# SFI1 (Protein SFI1) in Saccharomyces cerevisiae

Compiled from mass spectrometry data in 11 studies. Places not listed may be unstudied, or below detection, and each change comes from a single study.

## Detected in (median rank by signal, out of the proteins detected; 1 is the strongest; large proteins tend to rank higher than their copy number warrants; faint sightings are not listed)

cultured cells — #1900 of 3900 (8 studies, middle half 1500 to 2100)

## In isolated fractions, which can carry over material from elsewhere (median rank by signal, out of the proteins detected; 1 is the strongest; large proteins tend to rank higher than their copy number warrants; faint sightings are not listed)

cultured cells, cytosol — #740 of 2600 (1 study)
cultured cells, chromatin — #1200 of 4600 (1 study)

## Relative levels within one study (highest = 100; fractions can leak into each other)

fractions of cultured cells: cytosol 100, 1,000 g pellet 76, 6,000 g pellet 49

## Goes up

desiccated and rehydrated soluble fraction vs total lysate, in clarified lysate of Saccharomyces cerevisiae BY4742 cells from log-phase culture: 1.9x (n=3)

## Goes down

Zeocin vs untreated, in wild-type cells, in chromatin fraction of alpha-factor G1-arrested Saccharomyces cerevisiae cells: 1.4x (n=3)

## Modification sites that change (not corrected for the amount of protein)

S24 phosphorylation (Q12369): starvation vs exponential growth, in Saccharomyces cerevisiae BY4741 cells: 5x higher (n=2)
T30 phosphorylation (Q12369): starvation vs exponential growth, in Saccharomyces cerevisiae BY4741 cells: 2x higher (n=2)